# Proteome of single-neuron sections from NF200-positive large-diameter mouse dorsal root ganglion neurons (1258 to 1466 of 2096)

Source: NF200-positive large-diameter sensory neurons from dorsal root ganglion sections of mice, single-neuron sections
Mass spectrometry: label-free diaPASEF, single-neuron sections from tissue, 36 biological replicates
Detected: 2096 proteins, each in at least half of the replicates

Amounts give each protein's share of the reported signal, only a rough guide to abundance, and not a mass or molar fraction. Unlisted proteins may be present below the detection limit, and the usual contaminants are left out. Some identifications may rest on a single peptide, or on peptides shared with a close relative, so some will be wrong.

| Gene name | Accession | Protein name | Share (%) | Found in |
| --- | --- | --- | --- | --- |
| Cdc42 | P60766 | Cell division control protein 42 homolog | 0.018 | 30/36 |
| Sgta | Q8BJU0 | Small glutamine-rich tetratricopeptide repeat-containing protein alpha | 0.018 | 28/36 |
| Mat2b | Q99LB6 | Methionine adenosyltransferase 2 subunit beta | 0.018 | 29/36 |
| Prpsap1 | Q9D0M1 | Phosphoribosyl pyrophosphate synthase-associated protein 1 | 0.018 | 33/36 |
| Cpsf6 | Q6NVF9 | Cleavage and polyadenylation specificity factor subunit 6 | 0.018 | 24/36 |
| Golga5 | Q9QYE6 | Golgin subfamily A member 5 | 0.018 | 29/36 |
| Ndrg3 | Q9QYF9 | Protein NDRG3 | 0.018 | 31/36 |
| Alg2 | Q9DBE8 | Alpha-1,3/1,6-mannosyltransferase ALG2 | 0.018 | 32/36 |
| Ddx6 | P54823 | Probable ATP-dependent RNA helicase DDX6 | 0.018 | 36/36 |
| Ppp2r2a | Q6P1F6 | Serine/threonine-protein phosphatase 2A 55 kDa regulatory subunit B alpha isoform | 0.018 | 31/36 |
| Gng2 | P63213 | Guanine nucleotide-binding protein G(I)/G(S)/G(O) subunit gamma-2 | 0.018 | 34/36 |
| Dhx15 | O35286 | ATP-dependent RNA helicase DHX15 | 0.018 | 23/36 |
| Ssr4 | Q62186 | Translocon-associated protein subunit delta | 0.018 | 34/36 |
| Abhd10 | Q6PE15 | Palmitoyl-protein thioesterase ABHD10, mitochondrial | 0.018 | 29/36 |
| Sf3b1 | Q99NB9 | Splicing factor 3B subunit 1 | 0.018 | 24/36 |
| Niban1 | Q3UW53 | Protein Niban 1 | 0.018 | 30/36 |
| Sarnp | Q9D1J3 | SAP domain-containing ribonucleoprotein | 0.018 | 23/36 |
| Hnrnpa0 | Q9CX86 | Heterogeneous nuclear ribonucleoprotein A0 | 0.018 | 25/36 |
| Sf3b3 | Q921M3 | Splicing factor 3B subunit 3 | 0.018 | 27/36 |
| Timm9 | Q9WV98 | Mitochondrial import inner membrane translocase subunit Tim9 | 0.018 | 25/36 |
| Ddrgk1 | Q80WW9 | DDRGK domain-containing protein 1 | 0.018 | 26/36 |
| Pabpc4 | Q6PHQ9 | Polyadenylate-binding protein | 0.018 | 32/36 |
| Mapk9 | Q9WTU6 | Mitogen-activated protein kinase 9 | 0.018 | 34/36 |
| Rabl3 | Q9D4V7 | Rab-like protein 3 | 0.018 | 25/36 |
| Anxa11 | P97384 | Annexin A11 | 0.018 | 28/36 |
| Copg1 | Q9QZE5 | Coatomer subunit gamma-1 | 0.018 | 34/36 |
| Hagh | Q99KB8 | Hydroxyacylglutathione hydrolase, mitochondrial | 0.018 | 32/36 |
| Eps15l1 | Q60902 | Epidermal growth factor receptor substrate 15-like 1 | 0.018 | 34/36 |
| Dnajb2 | Q9QYI5 | DnaJ homolog subfamily B member 2 | 0.018 | 31/36 |
| Bloc1s2 | Q9CWG9 | Biogenesis of lysosome-related organelles complex 1 subunit 2 | 0.018 | 22/36 |
| Blvrb | Q923D2 | Flavin reductase (NADPH) | 0.018 | 28/36 |
| Snx2 | Q9CWK8 | Sorting nexin-2 | 0.017 | 36/36 |
| Impdh2 | P24547 | Inosine-5'-monophosphate dehydrogenase 2 | 0.017 | 31/36 |
| Syne1 | Q6ZWR6 | Nesprin-1 | 0.017 | 27/36 |
| Acaca | Q5SWU9 | Acetyl-CoA carboxylase 1 | 0.017 | 28/36 |
| Phyhipl | Q8BGT8 | Phytanoyl-CoA hydroxylase-interacting protein-like | 0.017 | 25/36 |
| Erp29 | P57759 | Endoplasmic reticulum resident protein 29 | 0.017 | 32/36 |
| Naa25 | Q8BWZ3 | N-alpha-acetyltransferase 25, NatB auxiliary subunit | 0.017 | 30/36 |
| Pigs | Q6PD26 | GPI-anchor transamidase component PIGS | 0.017 | 29/36 |
| Cbfb | Q08024 | Core-binding factor subunit beta | 0.017 | 26/36 |
| Ipo7 | Q9EPL8 | Importin-7 | 0.017 | 28/36 |
| Pnkd | Q69ZP3 | Probable thioesterase PNKD | 0.017 | 20/36 |
| Spag9 | Q58A65 | C-Jun-amino-terminal kinase-interacting protein 4 | 0.017 | 35/36 |
| Glrx3 | Q9CQM9 | Glutaredoxin-3 | 0.017 | 27/36 |
| Syn1 | O88935 | Synapsin-1 | 0.017 | 29/36 |
| Sart3 | Q9JLI8 | Spliceosome associated factor 3, U4/U6 recycling protein | 0.017 | 25/36 |
| Imp4 | Q8VHZ7 | U3 small nucleolar ribonucleoprotein protein IMP4 | 0.017 | 18/36 |
| Pdk3 | Q922H2 | [Pyruvate dehydrogenase (acetyl-transferring)] kinase isozyme 3, mitochondrial | 0.017 | 33/36 |
| Ndufa8 | Q9DCJ5 | NADH dehydrogenase [ubiquinone] 1 alpha subcomplex subunit 8 | 0.017 | 32/36 |
| Ech1 | O35459 | Delta(3,5)-Delta(2,4)-dienoyl-CoA isomerase, mitochondrial | 0.017 | 30/36 |
| Nol3 | Q9D1X0 | Nucleolar protein 3 | 0.017 | 32/36 |
| Srrt | Q99MR6 | Serrate RNA effector molecule homolog | 0.017 | 26/36 |
| Mtor | Q9JLN9 | Serine/threonine-protein kinase mTOR | 0.017 | 19/36 |
| Sf3b2 | Q3UJB0 | Splicing factor 3B subunit 2 | 0.017 | 25/36 |
| Dnajc7 | Q9QYI3 | DnaJ homolog subfamily C member 7 | 0.017 | 29/36 |
| Sf1 | Q64213 | Splicing factor 1 | 0.017 | 24/36 |
| Picalm | Q7M6Y3 | Phosphatidylinositol-binding clathrin assembly protein | 0.017 | 34/36 |
| Snx6 | Q6P8X1 | Sorting nexin-6 | 0.017 | 32/36 |
| Gnai2 | P08752 | Guanine nucleotide-binding protein G(i) subunit alpha-2 | 0.017 | 31/36 |
| Gpd2 | Q64521 | Glycerol-3-phosphate dehydrogenase, mitochondrial | 0.017 | 29/36 |
| Vcpip1 | Q8CDG3 | Deubiquitinating protein VCPIP1 | 0.017 | 21/36 |
| Aldh7a1 | Q9DBF1 | Alpha-aminoadipic semialdehyde dehydrogenase | 0.017 | 27/36 |
| Col18a1 | P39061 | Collagen alpha-1(XVIII) chain | 0.017 | 30/36 |
| Cops8 | Q8VBV7 | COP9 signalosome complex subunit 8 | 0.017 | 28/36 |
| Abhd16a | Q9Z1Q2 | Phosphatidylserine lipase ABHD16A | 0.017 | 34/36 |
| Tpt1 | P63028 | Translationally-controlled tumor protein | 0.017 | 34/36 |
| Tom1 | O88746 | Target of Myb1 membrane trafficking protein | 0.017 | 31/36 |
| Hnrnpr | Q8VHM5 | Heterogeneous nuclear ribonucleoprotein R | 0.017 | 24/36 |
| Ythdf2 | Q91YT7 | YTH domain-containing family protein 2 | 0.017 | 35/36 |
| Fubp3 | A2AJ72 | Far upstream element (FUSE) binding protein 3 | 0.017 | 31/36 |
| Slc9a9 | Q8BZ00 | Sodium/hydrogen exchanger 9 | 0.017 | 23/36 |
| Clu | Q06890 | Clusterin | 0.017 | 30/36 |
| Ergic3 | Q9CQE7 | Endoplasmic reticulum-Golgi intermediate compartment protein 3 | 0.017 | 26/36 |
| Pcnp | Q6P8I4 | PEST proteolytic signal-containing nuclear protein | 0.017 | 23/36 |
| Tm9sf4 | Q8BH24 | Transmembrane 9 superfamily member 4 | 0.017 | 29/36 |
| Gspt1 | Q8R050 | Eukaryotic peptide chain release factor GTP-binding subunit ERF3A | 0.017 | 23/36 |
| Rbbp4 | Q60972 | Histone-binding protein RBBP4 | 0.017 | 26/36 |
| Prep | Q9QUR6 | Prolyl endopeptidase | 0.016 | 27/36 |
| Adrm1 | Q9JKV1 | Proteasomal ubiquitin receptor ADRM1 | 0.016 | 36/36 |
| Ak5 | Q920P5 | Adenylate kinase isoenzyme 5 | 0.016 | 25/36 |
| Gamt | O35969 | Guanidinoacetate N-methyltransferase | 0.016 | 28/36 |
| Tbcb | Q9D1E6 | Tubulin-folding cofactor B | 0.016 | 31/36 |
| Cyfip2 | Q5SQX6 | Cytoplasmic FMR1-interacting protein 2 | 0.016 | 33/36 |
| Ctbp1 | O88712 | C-terminal-binding protein 1 | 0.016 | 26/36 |
| Nap1l4 | Q78ZA7 | Nucleosome assembly protein 1-like 4 | 0.016 | 32/36 |
| Diras1 | Q91Z61 | GTP-binding protein Di-Ras1 | 0.016 | 27/36 |
| Reep1 | Q8BGH4 | Receptor expression-enhancing protein 1 | 0.016 | 32/36 |
| Ube4a | E9Q735 | Ubiquitin conjugation factor E4 A | 0.016 | 34/36 |
| Abce1 | P61222 | ATP-binding cassette sub-family E member 1 | 0.016 | 25/36 |
| Ndufa5 | Q9CPP6 | NADH dehydrogenase [ubiquinone] 1 alpha subcomplex subunit 5 | 0.016 | 33/36 |
| Slc2a1 | P17809 | Solute carrier family 2, facilitated glucose transporter member 1 | 0.016 | 21/36 |
| Txndc17 | Q9CQM5 | Thioredoxin domain-containing protein 17 | 0.016 | 33/36 |
| Tm9sf3 | Q9ET30 | Transmembrane 9 superfamily member 3 | 0.016 | 34/36 |
| Acox1 | Q9R0H0 | Peroxisomal acyl-coenzyme A oxidase 1 | 0.016 | 27/36 |
| Cpa4 | Q6P8K8 | Carboxypeptidase A4 | 0.016 | 28/36 |
| Ergic1 | Q9DC16 | Endoplasmic reticulum-Golgi intermediate compartment protein 1 | 0.016 | 32/36 |
| Pgrmc2 | Q80UU9 | Membrane-associated progesterone receptor component 2 | 0.016 | 31/36 |
| Nceh1 | Q8BLF1 | Neutral cholesterol ester hydrolase 1 | 0.016 | 32/36 |
| Qdpr | Q8BVI4 | Dihydropteridine reductase | 0.016 | 29/36 |
| Ufc1 | Q9CR09 | Ubiquitin-fold modifier-conjugating enzyme 1 | 0.016 | 29/36 |
| Col22a1 | E9Q7P1 | Collagen, type XXII, alpha 1 | 0.016 | 20/36 |
| Ilf3 | Q9Z1X4 | Interleukin enhancer-binding factor 3 | 0.016 | 25/36 |
| Myh14 | Q6URW6 | Myosin-14 | 0.016 | 31/36 |
| Acyp2 | P56375 | Acylphosphatase-2 | 0.016 | 36/36 |
| Mtarc2 | Q922Q1 | Mitochondrial amidoxime reducing component 2 | 0.016 | 22/36 |
| Rps24 | P62849 | Small ribosomal subunit protein eS24 | 0.016 | 30/36 |
| Kif2a | P28740 | Kinesin-like protein KIF2A | 0.016 | 28/36 |
| Ccar2 | Q8VDP4 | Cell cycle and apoptosis regulator protein 2 | 0.016 | 26/36 |
| Iscu | Q9D7P6 | Iron-sulfur cluster assembly enzyme ISCU | 0.016 | 33/36 |
| Ogt | Q8CGY8 | UDP-N-acetylglucosamine--peptide N-acetylglucosaminyltransferase 110 kDa subunit | 0.016 | 25/36 |
| Eif2a | Q8BJW6 | Eukaryotic translation initiation factor 2A | 0.016 | 34/36 |
| Clgn | P52194 | Calmegin | 0.016 | 27/36 |
| Pdcd10 | Q8VE70 | Programmed cell death protein 10 | 0.016 | 30/36 |
| Tgoln1 | Q62313 | Trans-Golgi network integral membrane protein 1 | 0.016 | 28/36 |
| Get3 | O54984 | ATPase GET3 | 0.016 | 31/36 |
| Cyb5a | P56395 | Cytochrome b5 | 0.016 | 29/36 |
| Tmem230 | Q8CIB6 | Transmembrane protein 230 | 0.016 | 29/36 |
| Bcl2l13 | P59017 | Bcl-2-like protein 13 | 0.016 | 32/36 |
| Bub3 | Q9WVA3 | Mitotic checkpoint protein BUB3 | 0.016 | 24/36 |
| Rap1gap | A2ALS5 | Rap1 GTPase-activating protein 1 | 0.016 | 25/36 |
| Nutf2 | P61971 | Nuclear transport factor 2 | 0.016 | 27/36 |
| Rab6b | P61294 | Ras-related protein Rab-6B | 0.016 | 35/36 |
| Pmpca | Q9DC61 | Mitochondrial-processing peptidase subunit alpha | 0.016 | 32/36 |
| Tpd52l2 | Q9CYZ2 | Tumor protein D54 | 0.016 | 31/36 |
| Add1 | Q9QYC0 | Alpha-adducin | 0.016 | 30/36 |
| Nccrp1 | G3X9C2 | F-box only protein 50 | 0.016 | 21/36 |
| Stt3b | Q3TDQ1 | Dolichyl-diphosphooligosaccharide--protein glycosyltransferase subunit STT3B | 0.016 | 33/36 |
| Ube2i | P63280 | SUMO-conjugating enzyme UBC9 | 0.016 | 28/36 |
| Pin1 | Q9QUR7 | Peptidyl-prolyl cis-trans isomerase NIMA-interacting 1 | 0.016 | 30/36 |
| Akap12 | Q9WTQ5 | A-kinase anchor protein 12 | 0.016 | 36/36 |
| Hibch | Q8QZS1 | 3-hydroxyisobutyryl-CoA hydrolase, mitochondrial | 0.016 | 28/36 |
| H2-L | P01897 | H-2 class I histocompatibility antigen, L-D alpha chain | 0.016 | 25/36 |
| Ncstn | P57716 | Nicastrin | 0.016 | 27/36 |
| Ttc9 | Q3V038 | Tetratricopeptide repeat protein 9A | 0.016 | 27/36 |
| Acin1 | Q9JIX8 | Apoptotic chromatin condensation inducer in the nucleus | 0.016 | 26/36 |
| Ostf1 | Q62422 | Osteoclast-stimulating factor 1 | 0.016 | 26/36 |
| Tfrc | Q62351 | Transferrin receptor protein 1 | 0.015 | 28/36 |
| Ufl1 | Q8CCJ3 | E3 UFM1-protein ligase 1 | 0.015 | 29/36 |
| Tmed5 | Q9CXE7 | Transmembrane emp24 domain-containing protein 5 | 0.015 | 24/36 |
| Cmpk2 | Q3U5Q7 | UMP-CMP kinase 2, mitochondrial | 0.015 | 29/36 |
| Gsr | P47791 | Glutathione reductase, mitochondrial | 0.015 | 30/36 |
| Ube2j1 | Q9JJZ4 | Ubiquitin-conjugating enzyme E2 J1 | 0.015 | 26/36 |
| Stau2 | Q8CJ67 | Double-stranded RNA-binding protein Staufen homolog 2 | 0.015 | 28/36 |
| Smap1 | Q91VZ6 | Stromal membrane-associated protein 1 | 0.015 | 30/36 |
| Arpc1b | Q9WV32 | Actin-related protein 2/3 complex subunit 1B | 0.015 | 30/36 |
| Mrpl12 | Q9DB15 | Large ribosomal subunit protein bL12m | 0.015 | 33/36 |
| Apmap | Q9D7N9 | Adipocyte plasma membrane-associated protein | 0.015 | 30/36 |
| Ttn | A2ASS6 | Titin | 0.015 | 20/36 |
| Stard10 | Q9JMD3 | START domain-containing protein 10 | 0.015 | 28/36 |
| Vamp7 | P70280 | Vesicle-associated membrane protein 7 | 0.015 | 29/36 |
| Stx8 | O88983 | Syntaxin-8 | 0.015 | 27/36 |
| Faf1 | P54731 | FAS-associated factor 1 | 0.015 | 29/36 |
| Gstp1 | P19157 | Glutathione S-transferase P 1 | 0.015 | 24/36 |
| Bcam | Q9R069 | Basal cell adhesion molecule | 0.015 | 25/36 |
| Lyrm4 | Q8K215 | LYR motif-containing protein 4 | 0.015 | 31/36 |
| Thop1 | Q8C1A5 | Thimet oligopeptidase | 0.015 | 26/36 |
| Srp72 | F8VQC1 | Signal recognition particle subunit SRP72 | 0.015 | 32/36 |
| Ncoa5 | Q91W39 | Nuclear receptor coactivator 5 | 0.015 | 23/36 |
| Sumo2 | P61957 | Small ubiquitin-related modifier 2 | 0.015 | 32/36 |
| Ddt | O35215 | D-dopachrome decarboxylase | 0.015 | 23/36 |
| Acss2 | Q9QXG4 | Acetyl-coenzyme A synthetase, cytoplasmic | 0.015 | 27/36 |
| Serpina3k | P07759 | Serine protease inhibitor A3K | 0.015 | 30/36 |
| Aak1 | Q3UHJ0 | AP2-associated protein kinase 1 | 0.015 | 31/36 |
| Pcsk1n | Q9QXV0 | ProSAAS | 0.015 | 31/36 |
| Reep5 | Q60870 | Receptor expression-enhancing protein 5 | 0.015 | 36/36 |
| Prkar1b | P12849 | cAMP-dependent protein kinase type I-beta regulatory subunit | 0.015 | 27/36 |
| Pak1 | O88643 | Serine/threonine-protein kinase PAK 1 | 0.015 | 28/36 |
| Aimp2 | Q8R010 | Aminoacyl tRNA synthase complex-interacting multifunctional protein 2 | 0.015 | 30/36 |
| Nt5dc3 | Q3UHB1 | 5'-nucleotidase domain-containing protein 3 | 0.015 | 27/36 |
| Nop58 | Q6DFW4 | Nucleolar protein 58 | 0.015 | 21/36 |
| Gphn | Q8BUV3 | Gephyrin | 0.015 | 26/36 |
| Cda | P56389 | Cytidine deaminase | 0.015 | 29/36 |
| Bscl2 | Q9Z2E9 | Seipin | 0.015 | 31/36 |
| Zc2hc1a | Q8BJH1 | Zinc finger C2HC domain-containing protein 1A | 0.015 | 24/36 |
| Cnst | Q8CBC4 | Consortin | 0.015 | 25/36 |
| Ugt1a6 | Q64435 | UDP-glucuronosyltransferase 1A6 | 0.015 | 26/36 |
| Edc4 | Q3UJB9 | Enhancer of mRNA-decapping protein 4 | 0.015 | 30/36 |
| Kcna1 | P16388 | Potassium voltage-gated channel subfamily A member 1 | 0.015 | 27/36 |
| Wasl | Q91YD9 | Actin nucleation-promoting factor WASL | 0.015 | 29/36 |
| Septin11 | Q8C1B7 | Septin-11 | 0.015 | 31/36 |
| Nsdhl | Q9R1J0 | Sterol-4-alpha-carboxylate 3-dehydrogenase, decarboxylating | 0.015 | 35/36 |
| Ank1 | Q02357 | Ankyrin-1 | 0.015 | 26/36 |
| Rnf14 | Q9JI90 | E3 ubiquitin-protein ligase RNF14 | 0.015 | 25/36 |
| Rps6ka3 | P18654 | Ribosomal protein S6 kinase alpha-3 | 0.015 | 29/36 |
| Sf3a3 | Q9D554 | Splicing factor 3A subunit 3 | 0.015 | 21/36 |
| Atp13a1 | Q9EPE9 | Endoplasmic reticulum transmembrane helix translocase | 0.015 | 25/36 |
| Dnajc3 | Q91YW3 | DnaJ homolog subfamily C member 3 | 0.015 | 22/36 |
| Lamp1 | P11438 | Lysosome-associated membrane glycoprotein 1 | 0.015 | 31/36 |
| Vps52 | Q8C754 | Vacuolar protein sorting-associated protein 52 homolog | 0.015 | 30/36 |
| U2surp | Q6NV83 | U2 snRNP-associated SURP motif-containing protein | 0.015 | 25/36 |
| Vwa1 | Q8R2Z5 | von Willebrand factor A domain-containing protein 1 | 0.015 | 26/36 |
| Safb | D3YXK2 | Scaffold attachment factor B1 | 0.014 | 23/36 |
| Hsd17b12 | O70503 | Very-long-chain 3-oxoacyl-CoA reductase | 0.014 | 29/36 |
| Sec24c | G3X972 | Sec24 related gene family, member C (S. cerevisiae) | 0.014 | 31/36 |
| Hibadh | Q99L13 | 3-hydroxyisobutyrate dehydrogenase, mitochondrial | 0.014 | 30/36 |
| Caskin1 | Q6P9K8 | Caskin-1 | 0.014 | 27/36 |
| Rsu1 | Q01730 | Ras suppressor protein 1 | 0.014 | 26/36 |
| Pea15 | Q62048 | Astrocytic phosphoprotein PEA-15 | 0.014 | 34/36 |
| Rhoa | Q9QUI0 | Transforming protein RhoA | 0.014 | 27/36 |
| Ssb | P32067 | Lupus La protein homolog | 0.014 | 24/36 |
| Prelp | Q9JK53 | Prolargin | 0.014 | 27/36 |
| Sptb | P15508 | Spectrin beta chain, erythrocytic | 0.014 | 25/36 |
| Acox3 | Q9EPL9 | Peroxisomal acyl-coenzyme A oxidase 3 | 0.014 | 27/36 |
| Osbpl3 | Q9DBS9 | Oxysterol-binding protein-related protein 3 | 0.014 | 24/36 |
| Emd | O08579 | Emerin | 0.014 | 30/36 |
| Psmd4 | O35226 | 26S proteasome non-ATPase regulatory subunit 4 | 0.014 | 32/36 |
| Tpr | F6ZDS4 | Nucleoprotein TPR | 0.014 | 25/36 |
| Miga2 | Q8BK03 | Mitoguardin 2 | 0.014 | 23/36 |
| Cox7c | P17665 | Cytochrome c oxidase subunit 7C, mitochondrial | 0.014 | 23/36 |